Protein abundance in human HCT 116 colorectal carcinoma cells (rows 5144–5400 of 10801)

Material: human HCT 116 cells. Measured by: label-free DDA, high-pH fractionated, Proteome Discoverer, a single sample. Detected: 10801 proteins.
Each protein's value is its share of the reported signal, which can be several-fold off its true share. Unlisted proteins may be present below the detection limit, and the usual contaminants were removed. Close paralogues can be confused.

| rank | gene name | protein name | amount (ppm) |
| --- | --- | --- | --- |
| 5144 | ETFDH | Electron transfer flavoprotein-ubiquinone oxidoreductase, mitochondrial | 13 |
| 5145 | NKAP | NF-kappa-B-activating protein | 13 |
| 5146 | MAN2B1 | Lysosomal alpha-mannosidase | 13 |
| 5147 | TJAP1 | Tight junction-associated protein 1 | 13 |
| 5148 | SCFD2 | Sec1 family domain-containing protein 2 | 13 |
| 5149 | HACD2 | Very-long-chain (3R)-3-hydroxyacyl-CoA dehydratase 2 | 13 |
| 5150 | RMND5A | E3 ubiquitin-protein transferase RMND5A | 13 |
| 5151 | INPP4A | Inositol polyphosphate-4-phosphatase type I A | 13 |
| 5152 | NGLY1 | Peptide-N(4)-(N-acetyl-beta-glucosaminyl)asparagine amidase | 13 |
| 5153 | TRAPPC13 | Trafficking protein particle complex subunit 13 | 13 |
| 5154 | TAPBP | Tapasin | 13 |
| 5155 | ALKBH8 | tRNA (carboxymethyluridine(34)-5-O)-methyltransferase ALKBH8 | 13 |
| 5156 | SLC38A5 | Sodium-coupled neutral amino acid transporter 5 | 13 |
| 5157 | PRR12 | Proline-rich protein 12 | 13 |
| 5158 | SPRYD7 | SPRY domain-containing protein 7 | 13 |
| 5159 | POLR2L | DNA-directed RNA polymerases I, II, and III subunit RPABC5 | 13 |
| 5160 | IFI16 | Gamma-interferon-inducible protein 16 | 13 |
| 5161 | TPRG1L | Tumor protein p63-regulated gene 1-like protein | 13 |
| 5162 | C15orf39 | Uncharacterized protein C15orf39 | 13 |
| 5163 | ICE2 | Little elongation complex subunit 2 | 13 |
| 5164 | CTSH | Pro-cathepsin H | 13 |
| 5165 | NSMCE4A | Non-structural maintenance of chromosomes element 4 homolog A | 13 |
| 5166 | TSR3 | 18S rRNA aminocarboxypropyltransferase | 13 |
| 5167 | CGGBP1 | CGG triplet repeat-binding protein 1 | 13 |
| 5168 | OFD1 | Centriole and centriolar satellite protein OFD1 | 13 |
| 5169 | TNFRSF10A | Tumor necrosis factor receptor superfamily member 10A | 13 |
| 5170 | CIAO2A | Cytosolic iron-sulfur assembly component 2A | 13 |
| 5171 | CPNE8 | Copine-8 | 13 |
| 5172 | PRELID1 | PRELI domain-containing protein 1, mitochondrial | 13 |
| 5173 | WDR59 | GATOR2 complex protein WDR59 | 13 |
| 5174 | CRYL1 | Lambda-crystallin homolog | 13 |
| 5175 | CDKN2AIPNL | CDKN2AIP N-terminal-like protein | 13 |
| 5176 | MSL2 | E3 ubiquitin-protein ligase MSL2 | 13 |
| 5177 | NCOA3 | Nuclear receptor coactivator 3 | 13 |
| 5178 | MAPRE3 | Microtubule-associated protein RP/EB family member 3 | 13 |
| 5179 | DSN1 | Kinetochore-associated protein DSN1 homolog | 13 |
| 5180 | USF2 | Upstream stimulatory factor 2 | 13 |
| 5181 | FBXL19 | F-box/LRR-repeat protein 19 | 13 |
| 5182 | THAP4 | Peroxynitrite isomerase THAP4 | 13 |
| 5183 | CHD9 | Chromodomain-helicase-DNA-binding protein 9 | 13 |
| 5184 | CNOT6L | CCR4-NOT transcription complex subunit 6-like | 13 |
| 5185 | ZNF106 | Zinc finger protein 106 | 13 |
| 5186 | KIAA1143 | Uncharacterized protein KIAA1143 | 13 |
| 5187 | TBC1D1 | TBC1 domain family member 1 | 13 |
| 5188 | ALG9 | Alpha-1,2-mannosyltransferase ALG9 | 13 |
| 5189 | COL1A1 | Collagen alpha-1(I) chain | 13 |
| 5190 | MTF2 | Metal-response element-binding transcription factor 2 | 13 |
| 5191 | SMAP2 | Stromal membrane-associated protein 2 | 13 |
| 5192 | PHKG2 | Phosphorylase b kinase gamma catalytic chain, liver/testis isoform | 13 |
| 5193 | LGALS8 | Galectin-8 | 13 |
| 5194 | ALG10 | Dol-P-Glc:Glc(2)Man(9)GlcNAc(2)-PP-Dol alpha-1,2-glucosyltransferase | 13 |
| 5195 | ARNT | Aryl hydrocarbon receptor nuclear translocator | 13 |
| 5196 | FAM20B | Glycosaminoglycan xylosylkinase | 13 |
| 5197 | TAF1C | TATA box-binding protein-associated factor RNA polymerase I subunit C | 13 |
| 5198 | PTDSS2 | Phosphatidylserine synthase 2 | 13 |
| 5199 | ARHGAP26 | Rho GTPase-activating protein 26 | 13 |
| 5200 | PARD6B | Partitioning defective 6 homolog beta | 13 |
| 5201 | CBX4 | E3 SUMO-protein ligase CBX4 | 13 |
| 5202 | HTRA2 | Serine protease HTRA2, mitochondrial | 13 |
| 5203 | CDCA7 | Cell division cycle-associated protein 7 | 13 |
| 5204 | TAF10 | Transcription initiation factor TFIID subunit 10 | 13 |
| 5205 | ZDHHC6 | Palmitoyltransferase ZDHHC6 | 13 |
| 5206 | LRR1 | Leucine-rich repeat protein 1 | 13 |
| 5207 | KCTD20 | BTB/POZ domain-containing protein KCTD20 | 13 |
| 5208 | TAF5L | TAF5-like RNA polymerase II p300/CBP-associated factor-associated factor 65 kDa subunit 5L | 13 |
| 5209 | ITFG2 | KICSTOR complex protein ITFG2 | 13 |
| 5210 | MED6 | Mediator of RNA polymerase II transcription subunit 6 | 13 |
| 5211 | MIS12 | Protein MIS12 homolog | 13 |
| 5212 | RNF113A | E3 ubiquitin-protein ligase RNF113A | 13 |
| 5213 | MTFR1 | Mitochondrial fission regulator 1 | 13 |
| 5214 | IFT74 | Intraflagellar transport protein 74 homolog | 12 |
| 5215 | UNC13B | Protein unc-13 homolog B | 12 |
| 5216 | SIGMAR1 | Sigma non-opioid intracellular receptor 1 | 12 |
| 5217 | COMMD8 | COMM domain-containing protein 8 | 12 |
| 5218 | TUBB4A | Tubulin beta-4A chain | 12 |
| 5219 | KCTD9 | BTB/POZ domain-containing protein KCTD9 | 12 |
| 5220 | C19orf47 | Uncharacterized protein C19orf47 | 12 |
| 5221 | TYK2 | Non-receptor tyrosine-protein kinase TYK2 | 12 |
| 5222 | MMACHC | Cyanocobalamin reductase / alkylcobalamin dealkylase | 12 |
| 5223 | FAM177A1 | Protein FAM177A1 | 12 |
| 5224 | NCR3LG1 | Natural cytotoxicity triggering receptor 3 ligand 1 | 12 |
| 5225 | DNAL1 | Dynein axonemal light chain 1 | 12 |
| 5226 | MPC2 | Mitochondrial pyruvate carrier 2 | 12 |
| 5227 | PPP2CB | Serine/threonine-protein phosphatase 2A catalytic subunit beta isoform | 12 |
| 5228 | RBMX2 | RNA-binding motif protein, X-linked 2 | 12 |
| 5229 | STBD1 | Starch-binding domain-containing protein 1 | 12 |
| 5230 | DIP2A | Disco-interacting protein 2 homolog A | 12 |
| 5231 | VCAN | Versican core protein | 12 |
| 5232 | TBC1D10A | TBC1 domain family member 10A | 12 |
| 5233 | SIK3 | Serine/threonine-protein kinase SIK3 | 12 |
| 5234 | SNRNP27 | U4/U6.U5 small nuclear ribonucleoprotein 27 kDa protein | 12 |
| 5235 | MRTFA | Myocardin-related transcription factor A | 12 |
| 5236 | ZNF740 | Zinc finger protein 740 | 12 |
| 5237 | MICOS13 | MICOS complex subunit MIC13 | 12 |
| 5238 | TJP3 | Tight junction protein ZO-3 | 12 |
| 5239 | NFATC3 | Nuclear factor of activated T-cells, cytoplasmic 3 | 12 |
| 5240 | PRDM10 | PR domain zinc finger protein 10 | 12 |
| 5241 | LCN2 | Neutrophil gelatinase-associated lipocalin | 12 |
| 5242 | ENPP4 | Bis(5'-adenosyl)-triphosphatase ENPP4 | 12 |
| 5243 | ABCB8 | Mitochondrial potassium channel ATP-binding subunit | 12 |
| 5244 | MED8 | Mediator of RNA polymerase II transcription subunit 8 | 12 |
| 5245 | HECTD4 | Probable E3 ubiquitin-protein ligase HECTD4 | 12 |
| 5246 | PNKD | Probable thioesterase PNKD | 12 |
| 5247 | PPRC1 | Peroxisome proliferator-activated receptor gamma coactivator-related protein 1 | 12 |
| 5248 | SSNA1 | Microtubule nucleation factor SSNA1 | 12 |
| 5249 | RMND1 | Required for meiotic nuclear division protein 1 homolog | 12 |
| 5250 | FHL3 | Four and a half LIM domains protein 3 | 12 |
| 5251 | STIL | SCL-interrupting locus protein | 12 |
| 5252 | SZRD1 | SUZ RNA-binding domain-containing | 12 |
| 5253 | BCAP29 | B-cell receptor-associated protein 29 | 12 |
| 5254 | TTC17 | Tetratricopeptide repeat protein 17 | 12 |
| 5255 | RPS6KB2 | Ribosomal protein S6 kinase beta-2 | 12 |
| 5256 | PPP3CB | Serine/threonine-protein phosphatase 2B catalytic subunit beta isoform | 12 |
| 5257 | POGLUT2 | Protein O-glucosyltransferase 2 | 12 |
| 5258 | TOR3A | Torsin-3A | 12 |
| 5259 | JUND | Transcription factor JunD | 12 |
| 5260 | BRD3 | Bromodomain-containing protein 3 | 12 |
| 5261 | PAXIP1 | PAX-interacting protein 1 | 12 |
| 5262 | KLC4 | Kinesin light chain 4 | 12 |
| 5263 | GGPS1 | Geranylgeranyl pyrophosphate synthase | 12 |
| 5264 | ARRB1 | Beta-arrestin-1 | 12 |
| 5265 | FNIP1 | Folliculin-interacting protein 1 | 12 |
| 5266 | ATP11A | Phospholipid-transporting ATPase IH | 12 |
| 5267 | SMARCA2 | SWI/SNF-related matrix-associated actin-dependent regulator of chromatin subfamily A member 2 | 12 |
| 5268 | ZC3H8 | Zinc finger CCCH domain-containing protein 8 | 12 |
| 5269 | JAG2 | Protein jagged-2 | 12 |
| 5270 | PHLDB3 | Pleckstrin homology-like domain family B member 3 | 12 |
| 5271 | FAM111A | Serine protease FAM111A | 12 |
| 5272 | TNS4 | Tensin-4 | 12 |
| 5273 | UEVLD | Ubiquitin-conjugating enzyme E2 variant 3 | 12 |
| 5274 | BANP | Protein BANP | 12 |
| 5275 | PISD | Phosphatidylserine decarboxylase proenzyme, mitochondrial | 12 |
| 5276 | PAAT | ATPase PAAT | 12 |
| 5277 | CRAT | Carnitine O-acetyltransferase | 12 |
| 5278 | RBBP9 | Serine hydrolase RBBP9 | 12 |
| 5279 | MECR | Enoyl-[acyl-carrier-protein] reductase, mitochondrial | 12 |
| 5280 | MYO9A | Unconventional myosin-IXa | 12 |
| 5281 | RNF141 | RING finger protein 141 | 12 |
| 5282 | MBLAC2 | Acyl-coenzyme A thioesterase MBLAC2 | 12 |
| 5283 | MXRA7 | Matrix-remodeling-associated protein 7 | 12 |
| 5284 | PCTP | Phosphatidylcholine transfer protein | 12 |
| 5285 | MIF4GD | MIF4G domain-containing protein | 12 |
| 5286 | CHCHD6 | MICOS complex subunit MIC25 | 12 |
| 5287 | GMIP | GEM-interacting protein | 12 |
| 5288 | CMIP | C-Maf-inducing protein | 12 |
| 5289 | TTC21B | Tetratricopeptide repeat protein 21B | 12 |
| 5290 | EPB41L5 | Band 4.1-like protein 5 | 12 |
| 5291 | SPOP | Speckle-type POZ protein | 12 |
| 5292 | KCMF1 | E3 ubiquitin-protein ligase KCMF1 | 12 |
| 5293 | RASSF7 | Ras association domain-containing protein 7 | 12 |
| 5294 | MTARC1 | Mitochondrial amidoxime-reducing component 1 | 12 |
| 5295 | DEGS1 | Sphingolipid delta(4)-desaturase DES1 | 12 |
| 5296 | PROSER2 | Proline and serine-rich protein 2 | 12 |
| 5297 | TMSB4X | Thymosin beta-4 | 12 |
| 5298 | INPP5K | Inositol polyphosphate 5-phosphatase K | 12 |
| 5299 | CBX6 | Chromobox protein homolog 6 | 12 |
| 5300 | CDK11B | Cyclin-dependent kinase 11B | 12 |
| 5301 | PIKFYVE | 1-phosphatidylinositol 3-phosphate 5-kinase | 12 |
| 5302 | ATXN3 | Ataxin-3 | 12 |
| 5303 | HYCC1 | Hyccin | 12 |
| 5304 | RUFY3 | Protein RUFY3 | 12 |
| 5305 | MTNAP1 | Mitochondrial nucleoid-associated protein 1 | 12 |
| 5306 | FBXL12 | F-box/LRR-repeat protein 12 | 12 |
| 5307 | CD63 | CD63 antigen | 12 |
| 5308 | C2orf69 | Mitochondrial protein C2orf69 | 12 |
| 5309 | CMC2 | COX assembly mitochondrial protein 2 homolog | 12 |
| 5310 | PRKAR2B | cAMP-dependent protein kinase type II-beta regulatory subunit | 12 |
| 5311 | MLPH | Melanophilin | 12 |
| 5312 | UCHL1 | Ubiquitin carboxyl-terminal hydrolase isozyme L1 | 12 |
| 5313 | ARHGAP27 | Rho GTPase-activating protein 27 | 12 |
| 5314 | ZC3H3 | Zinc finger CCCH domain-containing protein 3 | 12 |
| 5315 | PSRC1 | Proline/serine-rich coiled-coil protein 1 | 12 |
| 5316 | MAGI3 | Membrane-associated guanylate kinase, WW and PDZ domain-containing protein 3 | 12 |
| 5317 | STEAP3 | Metalloreductase STEAP3 | 12 |
| 5318 | SUOX | Sulfite oxidase, mitochondrial | 12 |
| 5319 | F3 | Tissue factor | 12 |
| 5320 | MAP4K3 | Mitogen-activated protein kinase kinase kinase kinase 3 | 12 |
| 5321 | RAB3B | Ras-related protein Rab-3B | 12 |
| 5322 | LRP2 | Low-density lipoprotein receptor-related protein 2 | 12 |
| 5323 | STX4 | Syntaxin-4 | 12 |
| 5324 | PPP4R3B | Serine/threonine-protein phosphatase 4 regulatory subunit 3B | 12 |
| 5325 | NEK4 | Serine/threonine-protein kinase Nek4 | 12 |
| 5326 | DALRD3 | DALR anticodon-binding domain-containing protein 3 | 12 |
| 5327 | EGFL7 | Epidermal growth factor-like protein 7 | 12 |
| 5328 | WDR37 | WD repeat-containing protein 37 | 12 |
| 5329 | FBXO38 | F-box only protein 38 | 12 |
| 5330 | UBN2 | Ubinuclein-2 | 12 |
| 5331 | NEIL2 | Endonuclease 8-like 2 | 12 |
| 5332 | DOK1 | Docking protein 1 | 12 |
| 5333 | H6PD | GDH/6PGL endoplasmic bifunctional protein | 12 |
| 5334 | AFAP1 | Actin filament-associated protein 1 | 12 |
| 5335 | THBS1 | Thrombospondin-1 | 12 |
| 5336 | SHANK2 | SH3 and multiple ankyrin repeat domains protein 2 | 12 |
| 5337 | MAPK9 | Mitogen-activated protein kinase 9 | 12 |
| 5338 | TRAF7 | E3 ubiquitin-protein ligase TRAF7 | 12 |
| 5339 | TTC28 | Tetratricopeptide repeat protein 28 | 12 |
| 5340 | POGK | Pogo transposable element with KRAB domain | 12 |
| 5341 | NADK | NAD kinase | 12 |
| 5342 | HACL1 | 2-hydroxyacyl-CoA lyase 1 | 12 |
| 5343 | SELENOS | Selenoprotein S | 12 |
| 5344 | COL6A2 | Collagen alpha-2(VI) chain | 12 |
| 5345 | STON2 | Stonin-2 | 12 |
| 5346 | TUBGCP5 | Gamma-tubulin complex component 5 | 12 |
| 5347 | GALT | Galactose-1-phosphate uridylyltransferase | 12 |
| 5348 | BLOC1S3 | Biogenesis of lysosome-related organelles complex 1 subunit 3 | 12 |
| 5349 | KIF16B | Kinesin-like protein KIF16B | 12 |
| 5350 | CA13 | Carbonic anhydrase 13 | 12 |
| 5351 | KIAA0930 | Uncharacterized protein KIAA0930 | 12 |
| 5352 | TRADD | Tumor necrosis factor receptor type 1-associated DEATH domain protein | 12 |
| 5353 | SLC39A14 | Metal cation symporter ZIP14 | 12 |
| 5354 | PMM1 | Phosphomannomutase 1 | 12 |
| 5355 | UNC119 | Protein unc-119 homolog A | 12 |
| 5356 | NOS1AP | Carboxyl-terminal PDZ ligand of neuronal nitric oxide synthase protein | 12 |
| 5357 | BAP1 | Ubiquitin carboxyl-terminal hydrolase BAP1 | 12 |
| 5358 | LZTR1 | Leucine-zipper-like transcriptional regulator 1 | 12 |
| 5359 | CTC1 | CST complex subunit CTC1 | 12 |
| 5360 | ESCO2 | N-acetyltransferase ESCO2 | 12 |
| 5361 | FAHD2A | Oxaloacetate tautomerase FAHD2A, mitochondrial | 12 |
| 5362 | ACSF2 | Medium-chain acyl-CoA ligase ACSF2, mitochondrial | 12 |
| 5363 | LYSMD2 | LysM and putative peptidoglycan-binding domain-containing protein 2 | 12 |
| 5364 | RWDD4 | RWD domain-containing protein 4 | 12 |
| 5365 | RPE | Ribulose-phosphate 3-epimerase | 12 |
| 5366 | SIRT6 | NAD-dependent protein deacylase sirtuin-6 | 11 |
| 5367 | PIAS4 | E3 SUMO-protein ligase PIAS4 | 11 |
| 5368 | SBF2 | Myotubularin-related protein 13 | 11 |
| 5369 | MRPL33 | Large ribosomal subunit protein bL33m | 11 |
| 5370 | ISCU | Iron-sulfur cluster assembly enzyme ISCU | 11 |
| 5371 | ADGRA3 | Adhesion G protein-coupled receptor A3 | 11 |
| 5372 | SLC30A7 | Zinc transporter 7 | 11 |
| 5373 | TANC2 | Protein TANC2 | 11 |
| 5374 | HSCB | Iron-sulfur cluster co-chaperone protein HscB | 11 |
| 5375 | UBL7 | Ubiquitin-like protein 7 | 11 |
| 5376 | IFT56 | Intraflagellar transport protein 56 | 11 |
| 5377 | RFTN1 | Raftlin | 11 |
| 5378 | MALSU1 | Mitochondrial assembly of ribosomal large subunit protein 1 | 11 |
| 5379 | BTN2A1 | Butyrophilin subfamily 2 member A1 | 11 |
| 5380 | MID1IP1 | Mid1-interacting protein 1 | 11 |
| 5381 | RUNX1 | Runt-related transcription factor 1 | 11 |
| 5382 | CFH | Complement factor H | 11 |
| 5383 | MEX3D | RNA-binding protein MEX3D | 11 |
| 5384 | PITPNC1 | Cytoplasmic phosphatidylinositol transfer protein 1 | 11 |
| 5385 | PRR11 | Proline-rich protein 11 | 11 |
| 5386 | BIRC2 | Baculoviral IAP repeat-containing protein 2 | 11 |
| 5387 | AMOTL2 | Angiomotin-like protein 2 | 11 |
| 5388 | LARP1B | La-related protein 1B | 11 |
| 5389 | TRIM21 | E3 ubiquitin-protein ligase TRIM21 | 11 |
| 5390 | SNUPN | Snurportin-1 | 11 |
| 5391 | EPB41L3 | Band 4.1-like protein 3 | 11 |
| 5392 | GMPR | GMP reductase 1 | 11 |
| 5393 | LRCH4 | Leucine-rich repeat and calponin homology domain-containing protein 4 | 11 |
| 5394 | TOR4A | Torsin-4A | 11 |
| 5395 | GREB1L | GREB1-like protein | 11 |
| 5396 | ELF2 | ETS-related transcription factor Elf-2 | 11 |
| 5397 | STXBP4 | Syntaxin-binding protein 4 | 11 |
| 5398 | VTI1A | Vesicle transport through interaction with t-SNAREs homolog 1A | 11 |
| 5399 | SIAE | Sialate O-acetylesterase | 11 |
| 5400 | PUSL1 | tRNA pseudouridine synthase-like 1 | 11 |